== Macaca mulatta Endophilin-B2 (SH3GLB2) ==

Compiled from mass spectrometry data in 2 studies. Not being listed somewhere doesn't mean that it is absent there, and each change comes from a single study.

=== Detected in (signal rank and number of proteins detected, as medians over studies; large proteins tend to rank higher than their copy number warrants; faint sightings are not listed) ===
* superior temporal gyrus; #550 of 6000 (1 study)
* frontal pole; #580 of 6000 (1 study)
* hypothalamus; #730 of 6100 (1 study)
* entorhinal cortex; #480 of 1300 (1 study)
* dorsolateral prefrontal cortex; #470 of 1100 (1 study)
* pituitary gland; #1300 of 7200 (1 study)
* carotid artery; #1300 of 4500 (1 study)
* uterus; #1400 of 4800 (1 study)
* primary visual cortex; #740 of 1200 (1 study)
* aortic arch; #1500 of 4800 (1 study)
* femoral artery; #1800 of 3500 (1 study)
* heart; #1900 of 3300 (1 study)
* stomach; #2700 of 6600 (1 study)
* lung; #2700 of 6200 (1 study)
* kidney; #2800 of 5900 (1 study)
* femoral vein; #2200 of 3300 (1 study)
* thymus; #3500 of 6800 (1 study)
* pancreas; #3200 of 5300 (1 study)